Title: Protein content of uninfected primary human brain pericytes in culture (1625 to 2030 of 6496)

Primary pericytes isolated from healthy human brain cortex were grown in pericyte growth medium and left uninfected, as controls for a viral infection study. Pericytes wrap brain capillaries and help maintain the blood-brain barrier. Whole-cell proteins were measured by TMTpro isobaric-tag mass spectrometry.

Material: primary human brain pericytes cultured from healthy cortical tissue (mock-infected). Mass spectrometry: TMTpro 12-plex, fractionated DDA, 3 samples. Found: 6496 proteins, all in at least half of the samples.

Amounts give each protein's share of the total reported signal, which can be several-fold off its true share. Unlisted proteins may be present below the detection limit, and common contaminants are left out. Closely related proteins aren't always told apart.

AGK; 0.012%
UBE2H; 0.012%
CARM1; 0.012%
CACNA2D1; 0.012%
SMS; 0.012%
PTPA; 0.012%
PHPT1; 0.012%
PTPN23; 0.012%
GNAI3; 0.012%
ETFDH; 0.012%
MRPS28; 0.012%
TTC1; 0.012%
TMEM245; 0.012%
SCAMP3; 0.012%
RAB34; 0.012%
SEC16A; 0.012%
RPS27A; 0.012%
ZNF207; 0.012%
STUB1; 0.012%
SON; 0.012%
DNAJC11; 0.012%
BCS1L; 0.012%
KRR1; 0.012%
TRIP6; 0.012%
ZNF638; 0.012%
SNU13; 0.012%
SNRPF; 0.012%
PRPF3; 0.012%
SNRNP40; 0.012%
GLIPR2; 0.012%
NDUFB6; 0.012%
CELF1; 0.012%
COL1A1; 0.012%
CTSC; 0.012%
LEMD2; 0.012%
BAG3; 0.012%
USP9X; 0.012%
NFKB2; 0.012%
SH3BGRL; 0.012%
ZC3H14; 0.012%
MTAP; 0.012%
GIGYF2; 0.012%
HSD17B10; 0.012%
LMO7; 0.012%
SRM; 0.012%
LRRFIP1; 0.012%
WDR12; 0.012%
DRG2; 0.012%
HEATR1; 0.012%
COPS6; 0.012%
MCMBP; 0.012%
NAA50; 0.011%
MAN2A1; 0.011%
FAM3C; 0.011%
VPS45; 0.011%
RDH14; 0.011%
COL7A1; 0.011%
CSTF1; 0.011%
MRPL9; 0.011%
DDX60; 0.011%
NEMF; 0.011%
JUP; 0.011%
ACSF2; 0.011%
UCHL3; 0.011%
RAB5C; 0.011%
NDUFS7; 0.011%
TSNAX; 0.011%
DLG1; 0.011%
OTUB1; 0.011%
PTRH2; 0.011%
SLIRP; 0.011%
QDPR; 0.011%
NDUFA7; 0.011%
CHERP; 0.011%
PLSCR1; 0.011%
PI4K2A; 0.011%
MIF; 0.011%
CPSF3; 0.011%
RBM10; 0.011%
MICOS13; 0.011%
SEPTIN10; 0.011%
RELA; 0.011%
SGPL1; 0.011%
YARS2; 0.011%
GCLC; 0.011%
XPO7; 0.011%
FABP5; 0.011%
GRB2; 0.011%
PSMB10; 0.011%
PITPNB; 0.011%
UPP1; 0.011%
PDS5B; 0.011%
HBS1L; 0.011%
PDCD4; 0.011%
UMPS; 0.011%
WNK1; 0.011%
RAB21; 0.011%
NAGK; 0.011%
NAXE; 0.011%
CBX1; 0.011%
MSANTD3; 0.011%
NDRG1; 0.011%
PRKCD; 0.011%
BASP1; 0.011%
SEL1L; 0.011%
CMPK1; 0.011%
NIPSNAP2; 0.011%
UQCRQ; 0.011%
PDPR; 0.011%
NAA10; 0.011%
GNL1; 0.011%
NFKB1; 0.011%
PPID; 0.011%
STX4; 0.011%
C1QBP; 0.011%
LMF2; 0.011%
ATP6V1H; 0.011%
TRIP10; 0.011%
NMI; 0.011%
PLRG1; 0.011%
ECHDC1; 0.011%
RPS28; 0.011%
NDUFC2; 0.011%
IMPA1; 0.011%
PDCD5; 0.011%
EDC4; 0.011%
RCN2; 0.011%
EIF2B5; 0.011%
MRPL40; 0.011%
PSMB6; 0.011%
MT-ATP6; 0.011%
PIGT; 0.011%
MPST; 0.011%
GLOD4; 0.011%
OCIAD2; 0.011%
SARS2; 0.011%
MGAT1; 0.011%
PCM1; 0.011%
SCAMP1; 0.011%
UBFD1; 0.011%
COPS3; 0.011%
PPIL1; 0.011%
AGFG1; 0.011%
DNAJA3; 0.011%
IFIH1; 0.011%
ACY1; 0.011%
NUP54; 0.011%
NDUFB3; 0.011%
TMPO; 0.011%
PGAM5; 0.01%
YME1L1; 0.01%
MAP1S; 0.01%
UNC45A; 0.01%
PEX11B; 0.01%
NOC2L; 0.01%
NT5DC2; 0.01%
WBP11; 0.01%
NUDT9; 0.01%
BDH2; 0.01%
UBA3; 0.01%
ZMAT2; 0.01%
USP15; 0.01%
OGA; 0.01%
CDH13; 0.01%
EPS15; 0.01%
CCDC93; 0.01%
ATP5MJ; 0.01%
PPCS; 0.01%
PLCB3; 0.01%
ARHGAP17; 0.01%
DNAJC19; 0.01%
ARFGAP1; 0.01%
ANP32E; 0.01%
ISOC1; 0.01%
RHOC; 0.01%
GRPEL1; 0.01%
MCU; 0.01%
FIS1; 0.01%
MRPL17; 0.01%
AKR1C1; 0.01%
VWA5A; 0.01%
QKI; 0.01%
ELMO2; 0.01%
HERC4; 0.01%
AFDN; 0.01%
PRPF31; 0.01%
PDS5A; 0.01%
EXOC7; 0.01%
AGPAT3; 0.01%
TSG101; 0.01%
KIF2A; 0.01%
EXOC5; 0.01%
SGTA; 0.01%
AAMDC; 0.01%
RPL22L1; 0.01%
CHMP4B; 0.01%
PAIP1; 0.01%
PRKAG1; 0.01%
CISD1; 0.01%
LRBA; 0.01%
STXBP5; 0.01%
ACADSB; 0.01%
SLC1A5; 0.01%
COX7A2L; 0.01%
NLN; 0.01%
ARL3; 0.01%
PON2; 0.01%
TLR3; 0.01%
NXF1; 0.01%
CLPTM1; 0.01%
CLPX; 0.01%
NDUFB4; 0.01%
TIAL1; 0.01%
CPS1; 0.01%
MRPS26; 0.01%
NEDD8; 0.01%
UAP1; 0.01%
SKIC2; 0.01%
NIPSNAP1; 0.0099%
NAE1; 0.0099%
CZIB; 0.0099%
CD2AP; 0.0099%
ARHGAP35; 0.0099%
HAT1; 0.0099%
PTPRG; 0.0099%
SCAMP4; 0.0099%
DDRGK1; 0.0099%
CMPK2; 0.0099%
MAP2; 0.0099%
SSR3; 0.0099%
POGLUT1; 0.0099%
HMGN4; 0.0099%
TLN2; 0.0099%
M6PR; 0.0099%
PTMS; 0.0099%
GNL2; 0.0099%
TNS3; 0.0099%
BPNT2; 0.0098%
MRE11; 0.0098%
BZW2; 0.0098%
UFSP2; 0.0098%
MIA2; 0.0098%
ATAD3A; 0.0098%
ARHGEF1; 0.0098%
SYNJ2BP; 0.0098%
CMTR1; 0.0098%
SLIT3; 0.0098%
RNPS1; 0.0098%
HEXA; 0.0098%
OXSR1; 0.0098%
RABGAP1; 0.0098%
AARS2; 0.0098%
ALG2; 0.0097%
DTD1; 0.0097%
MFAP1; 0.0097%
SWAP70; 0.0097%
TPM1; 0.0097%
TAF15; 0.0097%
PFKM; 0.0096%
ALG1; 0.0096%
TRA2A; 0.0096%
IFI44L; 0.0096%
TMF1; 0.0096%
SH3BGRL3; 0.0096%
ACOX3; 0.0096%
NECTIN2; 0.0096%
PPME1; 0.0096%
TOLLIP; 0.0096%
SLC39A7; 0.0096%
MYO1B; 0.0096%
VPS33A; 0.0096%
DIS3; 0.0096%
HINT2; 0.0096%
PURB; 0.0096%
PEA15; 0.0096%
MAP7D1; 0.0096%
POFUT2; 0.0095%
IL6ST; 0.0095%
HTATSF1; 0.0095%
TMEM109; 0.0095%
ACP2; 0.0095%
BAIAP2; 0.0095%
PNPLA6; 0.0095%
TIMM50; 0.0095%
MBNL1; 0.0095%
DHX29; 0.0095%
CYRIB; 0.0094%
ACAP2; 0.0094%
TUBGCP2; 0.0094%
TOMM20; 0.0094%
PALS2; 0.0094%
LPP; 0.0094%
TUBB2A; 0.0094%
IST1; 0.0094%
ALDH1A3; 0.0094%
SUGP2; 0.0094%
MTHFD1L; 0.0094%
SEH1L; 0.0094%
CAPZA2; 0.0094%
CSNK1A1; 0.0094%
ATG3; 0.0094%
GM2A; 0.0094%
ADRM1; 0.0094%
RAB6A; 0.0094%
UROD; 0.0093%
MRPS2; 0.0093%
PPIG; 0.0093%
LARS2; 0.0093%
SLC44A2; 0.0093%
NDUFB10; 0.0093%
SRSF11; 0.0093%
OASL; 0.0093%
NIT1; 0.0093%
TARS2; 0.0093%
PCNP; 0.0093%
LAMB3; 0.0093%
MRPS30; 0.0092%
LACTB2; 0.0092%
NUP160; 0.0092%
SPATS2L; 0.0092%
SRRM1; 0.0092%
YKT6; 0.0092%
MRPL24; 0.0092%
HECTD1; 0.0092%
SNX9; 0.0092%
RFC4; 0.0092%
BTF3L4; 0.0092%
BOLA2; 0.0092%
UBE2K; 0.0092%
PRRC2A; 0.0092%
GOLIM4; 0.0092%
RETSAT; 0.0092%
GUK1; 0.0092%
PTK2B; 0.0092%
PLPBP; 0.0091%
PHF5A; 0.0091%
ACTR10; 0.0091%
SLC39A11; 0.0091%
PPIC; 0.0091%
ADSL; 0.0091%
NUDCD1; 0.0091%
MCEE; 0.0091%
DPP9; 0.0091%
EIF3J; 0.0091%
PITHD1; 0.0091%
MAP4K4; 0.0091%
UBA52; 0.009%
CCDC50; 0.009%
RAB31; 0.009%
CLASP1; 0.009%
MAD1L1; 0.009%
ENG; 0.009%
VPS18; 0.009%
SEC24B; 0.009%
MON2; 0.009%
VRK1; 0.009%
GLUL; 0.009%
RAB32; 0.009%
PCBP2; 0.009%
EIF2B4; 0.0089%
TMEM126A; 0.0089%
ZC3H18; 0.0089%
TIPRL; 0.0089%
ATXN10; 0.0089%
FNDC3A; 0.0089%
RBM27; 0.0089%
LSM2; 0.0089%
TMTC3; 0.0089%
MRPL30; 0.0089%
DECR2; 0.0089%
NDUFA12; 0.0089%
GRSF1; 0.0089%
CEBPZ; 0.0089%
CHTOP; 0.0089%
NDUFAF4; 0.0089%
CERS2; 0.0089%
BOP1; 0.0088%
RNF40; 0.0088%
MRPL2; 0.0088%
GNB1; 0.0088%
RPF2; 0.0088%
GYG1; 0.0088%
BAZ1B; 0.0088%
MAPK3; 0.0088%
ARMT1; 0.0088%
RIPK1; 0.0088%
WDR5; 0.0088%
SNRPD1; 0.0088%
TUBB3; 0.0088%
GAPVD1; 0.0088%
NHERF2; 0.0088%
RAP1B; 0.0088%
MRPL48; 0.0088%
ANKFY1; 0.0087%
CCDC22; 0.0087%
RBM26; 0.0087%
BAG2; 0.0087%
NDUFS6; 0.0087%
GLA; 0.0087%
WDR43; 0.0087%
HMGN1; 0.0087%
EXOC8; 0.0087%
CTBP1; 0.0087%
CAB39; 0.0086%
FAU; 0.0086%
OXA1L; 0.0086%